RuvB-like helicase (MGAL_10B093938) in Mytilus galloprovincialis

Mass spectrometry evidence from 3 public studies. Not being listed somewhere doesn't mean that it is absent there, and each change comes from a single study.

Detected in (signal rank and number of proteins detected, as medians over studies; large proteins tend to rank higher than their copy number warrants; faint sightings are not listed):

oocytes: no. 320 of 2700 (1 study)
gill: no. 690 of 3600 (1 study)
hemocytes: no. 520 of 1100 (1 study)